Title: ATP synthase subunit beta-1, mitochondrial (At5g08670), Arabidopsis thaliana [P83483]

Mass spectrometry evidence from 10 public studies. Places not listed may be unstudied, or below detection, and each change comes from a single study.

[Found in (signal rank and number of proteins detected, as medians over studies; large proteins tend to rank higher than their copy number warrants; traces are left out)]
root: rank 26 of 4800 (3 studies, 3 to 48)
seedling (Arabidopsis thaliana with Actinacidiphila bryophytorum): rank 51 of 2400 (1 study)
seedling (Arabidopsis thaliana with Actinacidiphila cocklensis): rank 57 of 2400 (1 study)
shoot: rank 64 of 2100 (2 studies, 30 to 99)

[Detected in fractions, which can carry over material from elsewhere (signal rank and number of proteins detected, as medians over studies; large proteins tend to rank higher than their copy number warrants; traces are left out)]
leaf, ammonium sulfate fraction: rank 31 of 1300 (1 study)
leaf, Golgi apparatus: rank 41 of 730 (1 study)
cotyledon, soluble fraction: rank 100 of 1800 (1 study)
shoot, thylakoids: rank 130 of 2600 (1 study)
leaf, chloroplasts: rank 110 of 1400 (1 study)
thylakoid, stroma lamellae: rank 110 of 410 (1 study)